== PE 20:3_22:6 ==

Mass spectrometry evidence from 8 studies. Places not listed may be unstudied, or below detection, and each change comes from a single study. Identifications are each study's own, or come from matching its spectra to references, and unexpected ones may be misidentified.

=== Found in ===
* liver (Mus musculus) [3 studies]
* heart (Mus musculus) [2 studies]
* skeletal muscle (Danio rerio) [1 study]
* dorsolateral prefrontal cortex (Homo sapiens) [1 study]
* eye (Mus musculus) [1 study]
* skeletal muscle (Mus musculus) [1 study]
* retina (Mus musculus) [1 study]

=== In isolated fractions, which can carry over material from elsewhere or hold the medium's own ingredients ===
* heart, mitochondria (Mus musculus) [1 study]

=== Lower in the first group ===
* Fads2 knockout vs wild type, in eye of 8-10 week old male C57BL/6J mice: 7.2× (n=3)
* Fads2 knockout vs wild type, in liver of 8-10 week old male C57BL/6J mice: 3.1× (n=3)
* Fads2 knockout vs wild type, in skeletal muscle of 8-10 week old male C57BL/6J mice: 6.7× (n=3)